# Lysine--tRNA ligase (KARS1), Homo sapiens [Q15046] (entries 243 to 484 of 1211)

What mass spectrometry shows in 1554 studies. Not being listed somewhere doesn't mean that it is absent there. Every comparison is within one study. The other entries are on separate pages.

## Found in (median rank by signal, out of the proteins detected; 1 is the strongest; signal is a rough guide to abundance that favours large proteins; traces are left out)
IMR-90 cells [rank 540 of 7500 (1 study)]
SW1463 cells [rank 580 of 8600 (1 study)]
P12-ICHIKAWA cells [rank 360 of 3300 (1 study)]
PC-3 cells [rank 480 of 5800 (10 studies, middle half 340 to 660)]
H4 cells [rank 450 of 5100 (1 study)]
low-grade serous ovarian carcinoma cell lines [rank 470 of 5500 (1 study)]
dermal microvascular endothelial cells [rank 520 of 6700 (2 studies, 350 to 680)]
imBMEP-A cells [rank 380 of 3500 (1 study)]
NCI-H292 cells [rank 280 of 2000 (1 study)]
acute myeloid leukemia cells [rank 420 of 4300 (1 study)]
ACHN cells [rank 370 of 3400 (1 study)]
NCI-H1650 cells [rank 370 of 3300 (1 study)]
VM-Cub-1 cells [rank 310 of 2400 (1 study)]
Huh1 cells [rank 490 of 5900 (2 studies, 470 to 510)]
RERF-LC-KJ cells [rank 360 of 3300 (1 study)]
BT12 cells [rank 310 of 2400 (1 study)]
urothelial cells [rank 560 of 7500 (1 study)]
sensorimotor cortex [rank 360 of 3200 (1 study)]
iPSC-derived cardiac cells [rank 530 of 6800 (1 study)]
naive T cells [rank 480 of 5400 (1 study)]
HPDE cells [rank 330 of 2500 (1 study)]
Hs 578T cells [rank 490 of 5600 (2 studies, 340 to 650)]
fibroblasts (Homo sapiens with human cytomegalovirus) [rank 540 of 6600 (1 study)]
JSQ-3 cells [rank 380 of 3300 (1 study)]
KARPAS-45 cells [rank 380 of 3400 (1 study)]
DAOY cells [rank 510 of 5900 (2 studies, 440 to 580)]
Hs 766T cells [rank 320 of 2400 (2 studies, 280 to 370)]
ME-1 cells [rank 500 of 5800 (1 study)]
CD34+ bone marrow cells [rank 430 of 4100 (1 study)]
A375R cells [rank 500 of 5600 (1 study)]
LOUCY cells [rank 400 of 3600 (1 study)]
H9 embryonic stem cells [rank 450 of 4600 (1 study)]
A549 cells (Homo sapiens with Severe acute respiratory syndrome coronavirus 2) [rank 430 of 4100 (4 studies, 330 to 590)]
AML cells [rank 520 of 5800 (4 studies, 230 to 1100)]
memory T cells [rank 500 of 5500 (1 study)]
MD55A3 cells [rank 590 of 7700 (1 study)]
middle temporal gyrus [rank 390 of 3200 (1 study)]
SK-MEL-239 cells [rank 460 of 4700 (1 study)]
WaGa cells (Homo sapiens with Merkel cell polyomavirus) [rank 440 of 4200 (1 study)]
LN-229 cells [rank 300 of 2000 (2 studies, 220 to 380)]
MelJuSo cells [rank 480 of 5000 (2 studies, 280 to 690)]
bronchial epithelial cells [rank 420 of 3700 (3 studies, 330 to 620)]
LUHMES cells [rank 470 of 4700 (2 studies, 460 to 480)]
fibroblasts (Homo sapiens with Murine respirovirus) [rank 580 of 7300 (1 study)]
lentoid bodies [rank 640 of 8700 (1 study)]
cancer-associated fibroblasts [rank 560 of 6700 (2 studies, 480 to 640)]
MOLT-16 cells [rank 400 of 3400 (1 study)]
EGI-1 cells [rank 520 of 5800 (1 study)]
BPH1 cells [rank 280 of 1600 (1 study)]
OVSAHO cells [rank 490 of 5000 (1 study)]
HEK293T cells [rank 480 of 4700 (50 studies, middle half 410 to 650)]
KM12 cells [rank 510 of 5500 (2 studies, 240 to 790)]
MUTZ-3 cells [rank 450 of 4200 (1 study)]
NIH:OVCAR-3 cells [rank 490 of 4900 (1 study)]
SUIT-2 cells [rank 330 of 2300 (2 studies, 320 to 340)]
Ewing sarcoma xenograft tumors (Homo sapiens with Mus musculus) [rank 520 of 5600 (1 study)]
luminal progenitor cells [rank 540 of 5800 (1 study)]
OCI cells [rank 380 of 2900 (1 study)]
HEK293 Flp-In cells [rank 650 of 8400 (1 study)]
MNT-1 cells [rank 540 of 5800 (2 studies, 310 to 770)]
HEK293T cells (Homo sapiens with Severe acute respiratory syndrome coronavirus 2) [rank 510 of 5200 (1 study)]
T-REx-293 cells [rank 600 of 7100 (2 studies, 360 to 840)]
HK-2 cells (Homo sapiens with Severe acute respiratory syndrome coronavirus 2) [rank 470 of 4300 (1 study)]
SW48 cells [rank 410 of 3400 (1 study)]
AGS cells [rank 520 of 5300 (3 studies, 460 to 830)]
T cells [rank 440 of 3700 (7 studies, 270 to 860)]
ES-2 cells [rank 500 of 4800 (1 study)]
H1975 cells [rank 390 of 3000 (1 study)]
HPAF-II cells [rank 370 of 2700 (3 studies, 320 to 410)]
LNCaP cells [rank 500 of 5000 (8 studies, middle half 410 to 580)]
SK-BR-3 cells [rank 530 of 5600 (3 studies, 350 to 1700)]
SK-N-BE(2) cells (Homo sapiens with Human alphaherpesvirus 3) [rank 540 of 5600 (1 study)]
meibomian gland carcinoma cells [rank 440 of 3800 (1 study)]
MKN cells [rank 340 of 2200 (1 study)]
MV4-11 cells [rank 570 of 6300 (6 studies, 340 to 720)]
U-87 MG cells [rank 520 of 5200 (4 studies, 190 to 870)]
SQ20B cells [rank 410 of 3200 (1 study)]
telencephalic organoids [rank 560 of 5900 (1 study)]
MDA-MB-415 cells [rank 460 of 4000 (1 study)]
iPSC-derived retinal pigment epithelium [rank 630 of 7600 (1 study)]
HCC827 cells [rank 490 of 4500 (2 studies, 140 to 830)]
92-1 cells [rank 400 of 2900 (1 study)]
enteroids [rank 580 of 6300 (1 study)]
HCC38 cells [rank 230 of 960 (1 study)]
NT2 cells [rank 570 of 6100 (2 studies, 490 to 660)]
OE33 cells [rank 500 of 4600 (2 studies, 350 to 650)]
HaCaT cells [rank 350 of 2300 (10 studies, middle half 240 to 520)]
BJ-5ta cells [rank 590 of 6400 (1 study)]
HFF-1 cells (Homo sapiens with Human betaherpesvirus 5) [rank 520 of 5100 (1 study)]
monocyte-derived mature dendritic cells (Homo sapiens with Human alphaherpesvirus 1) [rank 460 of 3900 (1 study)]
DLD-1 cells [rank 460 of 3800 (9 studies, middle half 300 to 680)]
peripheral blood leukemia cells [rank 560 of 5600 (3 studies, 550 to 640)]
bone marrow stromal stem cells [rank 450 of 3700 (1 study)]
internal thoracic artery endothelial cells [rank 410 of 3000 (1 study)]
NCI-H23 cells [rank 550 of 5400 (2 studies, 490 to 610)]
SK-N-SH cells (Homo sapiens with Severe acute respiratory syndrome coronavirus 2) [rank 510 of 4600 (1 study)]
AMO-1 cells [rank 470 of 3900 (2 studies, 450 to 490)]
MEG-01 cells [rank 640 of 7300 (2 studies, 440 to 840)]
Mono-Mac-6 cells [rank 580 of 6000 (1 study)]
Ishikawa cells [rank 550 of 5400 (2 studies, 380 to 720)]
cholangiocytes [rank 650 of 7500 (1 study)]
CD4+ CAR-T cells [rank 540 of 5100 (1 study)]
embryonic stem cells [rank 640 of 7100 (6 studies, 290 to 910)]
TT cells [rank 690 of 8100 (1 study)]
MM6 cells [rank 590 of 5900 (1 study)]
skin-derived mast cells [rank 490 of 4100 (1 study)]
H441 cells [rank 670 of 7600 (3 studies, 560 to 730)]
UMRC-2 cells [rank 380 of 2400 (1 study)]
hematopoietic stem cells [rank 450 of 3500 (1 study)]
renal proximal tubular epithelial cells [rank 670 of 7500 (1 study)]
Burkitt lymphoma tumor [rank 540 of 4900 (1 study)]
CD8+ CAR-T cells [rank 610 of 6400 (1 study)]
mature monocyte-derived dendritic cells (Homo sapiens with human herpesvirus 1) [rank 470 of 3800 (1 study)]
AML blasts [rank 590 of 5800 (2 studies, 490 to 680)]
THP-1 cells (Homo sapiens with Mycobacterium marinum) [rank 430 of 3100 (1 study)]
LNCaP-abl cells [rank 340 of 1900 (1 study)]
renal proximal tubular epithelial cells (Homo sapiens with BK polyomavirus) [rank 680 of 7500 (1 study)]
HPAC cells [rank 380 of 2400 (3 studies, 300 to 420)]
SK-MEL-2 cells [rank 630 of 6600 (1 study)]
pluripotent stem cell-derived neurons [rank 500 of 4100 (1 study)]
MOLM-13 cells [rank 550 of 4800 (4 studies, 380 to 720)]
melanoma [rank 670 of 7300 (3 studies, 560 to 1200)]
HSB-2 cells [rank 450 of 3300 (1 study)]
MO3.13 cells [rank 340 of 1800 (4 studies, 300 to 690)]
AC16 cells [rank 630 of 6500 (2 studies, 620 to 640)]
ECRF24 cells [rank 460 of 3300 (1 study)]
T24 cells [rank 520 of 4400 (4 studies, 280 to 740)]
glioma stem cells [rank 660 of 7000 (3 studies, 520 to 1100)]
ovarian tumor [rank 680 of 7300 (3 studies, 640 to 1400)]
keratinocytes [rank 510 of 4100 (6 studies, 200 to 880)]
mature monocyte-derived dendritic cells [rank 490 of 3800 (1 study)]
HGEK-16 gingival keratinocytes (Homo sapiens with Aggregatibacter aphrophilus with Aggregatibacter actinomycetemcomitans) [rank 460 of 3300 (1 study)]
limbal epithelial stem cells [rank 510 of 4100 (1 study)]
intestinal epithelial cell monolayers [rank 590 of 5500 (1 study)]
umbilical vein endothelial cells [rank 520 of 4100 (6 studies, 450 to 680)]
OV231 cells [rank 680 of 7200 (1 study)]
OE19 cells [rank 460 of 3200 (1 study)]
brain microvascular endothelial cells [rank 590 of 5300 (3 studies, 570 to 1300)]
pancreatic cancer cell lines [rank 480 of 3500 (1 study)]
ARPE-19 cells [rank 660 of 6600 (2 studies, 550 to 770)]
RPTEC/TERT1 cells [rank 470 of 3300 (2 studies, 440 to 500)]
SK-HEP-1 cells [rank 490 of 3600 (1 study)]
THP-1 cells [rank 540 of 4400 (20 studies, middle half 370 to 740)]
A549-ACE2 cells (Homo sapiens with Severe acute respiratory syndrome-related coronavirus) [rank 620 of 5700 (1 study)]
LPS141 cells [rank 670 of 6600 (1 study)]
SUP-T1 cells [rank 430 of 2700 (2 studies, 380 to 470)]
SEM cells [rank 740 of 8100 (1 study)]
iPSC-derived endothelial cells [rank 680 of 6700 (1 study)]
SK-MEL-28 cells [rank 690 of 7000 (2 studies, 640 to 730)]
CHP-212 cells [rank 360 of 1900 (1 study)]
Caki-1 cells [rank 390 of 2200 (3 studies, 340 to 500)]
colon cancer cells [rank 650 of 6100 (1 study)]
451Lu cells [rank 520 of 4000 (1 study)]
tumor interstitial fluid [rank 390 of 2200 (1 study)]
mesenchymal stem cells [rank 570 of 4800 (4 studies, 280 to 1600)]
H226 cells [rank 470 of 3100 (1 study)]
monocyte-derived mature dendritic cells [rank 520 of 3900 (1 study)]
iPSC-derived cardiomyocyte differentiation culture [rank 550 of 4400 (1 study)]
THP-1 macrophages [rank 530 of 4000 (10 studies, middle half 460 to 710)]
HEK293 cells [rank 610 of 5300 (54 studies, middle half 490 to 860)]
NCM460 cells [rank 310 of 1300 (1 study)]
stem cell-derived cerebral organoids [rank 630 of 5600 (1 study)]
143B cells [rank 560 of 4500 (1 study)]
22Rv1 cells [rank 600 of 5100 (9 studies, middle half 510 to 750)]
GAMG cells [rank 710 of 7000 (2 studies, 440 to 970)]
WPMY-1 cells [rank 470 of 3100 (1 study)]
HGEK-16 gingival keratinocytes (Homo sapiens with Aggregatibacter aphrophilus) [rank 490 of 3300 (1 study)]
SCC61 cells [rank 490 of 3300 (1 study)]
organotypic epidermis [rank 700 of 6700 (1 study)]
MKL-1 cells (Homo sapiens with Merkel cell polyomavirus) [rank 530 of 3900 (1 study)]
fibroblasts [rank 650 of 5700 (6 studies, 570 to 810)]
RPE1 cells [rank 470 of 3000 (5 studies, 230 to 730)]
patient-derived glioblastoma cells [rank 550 of 4100 (1 study)]
mobilized peripheral blood CD34+ cells [rank 780 of 8300 (1 study)]
astrocytes [rank 540 of 4000 (3 studies, 400 to 890)]
SK-N-SH cells (Homo sapiens with Japanese encephalitis virus) [rank 490 of 3200 (1 study)]
HT-29 cells [rank 730 of 7100 (6 studies, 340 to 990)]
WM-266-4 cells [rank 430 of 2500 (1 study)]
pancreatic tumor epithelium [rank 490 of 3200 (1 study)]
peripheral blood AML blasts [rank 640 of 5500 (1 study)]
Flp-In 293 cells [rank 760 of 7700 (1 study)]
iPSC-derived podocytes [rank 510 of 3400 (1 study)]
PeTa cells [rank 530 of 3700 (1 study)]
ChiPS4 cells [rank 540 of 3900 (1 study)]
hTERT-BJ-5ta fibroblasts [rank 420 of 2300 (1 study)]
RD cells [rank 770 of 7700 (2 studies, 740 to 790)]
SK-N-SH cells (Homo sapiens with West Nile virus) [rank 500 of 3200 (1 study)]
Mast97 cells [rank 820 of 8700 (1 study)]
iPSC-derived neurons [rank 720 of 6800 (6 studies, 460 to 1300)]
patient-derived tumoroids [rank 710 of 6600 (1 study)]
A2780 cells [rank 690 of 6100 (4 studies, 460 to 800)]
SUIT-2.028 cells [rank 370 of 1700 (1 study)]
fibroblasts (Homo sapiens with Human betaherpesvirus 5) [rank 730 of 6900 (1 study)]
metastatic pancreatic ductal adenocarcinoma tumor [rank 740 of 7000 (1 study)]
CD3+ T cells [rank 490 of 3100 (1 study)]
HCCLM3 cells [rank 680 of 5800 (1 study)]
leukemic stem/progenitor cells [rank 780 of 7800 (1 study)]
colorectal cancer organoids [rank 600 of 4600 (4 studies, 160 to 780)]
2102Ep cells [rank 500 of 3200 (1 study)]
HEK293T cells (Homo sapiens with Human immunodeficiency virus 2) [rank 260 of 820 (1 study)]
intrahepatic cholangiocarcinoma cell lines [rank 460 of 2700 (1 study)]
HGEK-16 gingival keratinocytes [rank 500 of 3100 (1 study)]
olfactory neuroepithelial cells [rank 490 of 2900 (1 study)]
ALL-SIL cells [rank 520 of 3300 (1 study)]
trophectoderm stem cells [rank 500 of 3000 (1 study)]
bone marrow mesenchymal stem cells [rank 580 of 4000 (3 studies, 540 to 1200)]
MDA-MB-231 cells [rank 590 of 4100 (40 studies, middle half 440 to 820)]
U251 cells [rank 670 of 5400 (3 studies, 610 to 730)]
bone marrow plasma cells [rank 640 of 4900 (2 studies, 600 to 690)]
MAST109 cells [rank 860 of 8700 (1 study)]
liver metastasis [rank 770 of 7000 (1 study)]
brain endothelial cells [rank 850 of 8500 (1 study)]
SiHa cells [rank 350 of 1400 (1 study)]
aortic endothelial cells [rank 720 of 6100 (2 studies, 480 to 970)]
double-positive cells [rank 700 of 5800 (1 study)]
retinal pigment epithelium [rank 780 of 7100 (1 study)]
monocyte-derived mature dendritic cells (Homo sapiens with Human alphaherpesvirus 2) [rank 580 of 3900 (1 study)]
MCF10A cells [rank 540 of 3400 (11 studies, middle half 400 to 790)]
mature monocyte-derived dendritic cells (Homo sapiens with human herpesvirus 2) [rank 580 of 3800 (1 study)]
neurons [rank 710 of 5800 (1 study)]
H460 cells [rank 650 of 4800 (2 studies, 510 to 780)]
pancreatic stellate cells [rank 490 of 2800 (2 studies, 340 to 650)]
epithelial cells [rank 500 of 2900 (1 study)]
HD-MB03 cells [rank 630 of 4300 (2 studies, 600 to 650)]
HMC3 cells [rank 860 of 8100 (2 studies, 470 to 1200)]
midbrain organoids [rank 630 of 4400 (2 studies, 620 to 640)]
BeWo b30 cells [rank 610 of 4000 (1 study)]
MRC-5 cells [rank 660 of 4700 (2 studies, 540 to 780)]
pancreas [rank 570 of 3600 (6 studies, 350 to 1100)]
proximal tubular epithelial cells [rank 770 of 6400 (1 study)]
aortic smooth muscle cells [rank 700 of 5300 (1 study)]
pancreatic islets [rank 660 of 4700 (3 studies, 280 to 740)]
endothelial cells [rank 500 of 2700 (2 studies, 340 to 660)]
honeycomb cyst airway [rank 580 of 3500 (1 study)]
coronary artery endothelial cells [rank 610 of 3900 (4 studies, 420 to 660)]
UPMM3 cells [rank 550 of 3200 (1 study)]
endothelial colony forming cells [rank 890 of 8300 (1 study)]
MRC-5 cells (Homo sapiens with Simian adenovirus Y25 with Severe acute respiratory syndrome coronavirus 2) [rank 750 of 5900 (1 study)]
stem cell-derived cardiomyocyte aggregates [rank 610 of 4000 (1 study)]
cerebral organoids [rank 720 of 5400 (9 studies, middle half 590 to 910)]
nasal epithelium ALI culture (Homo sapiens with Severe acute respiratory syndrome coronavirus 2) [rank 650 of 4300 (1 study)]
cortical organoids [rank 690 of 4800 (5 studies, 390 to 800)]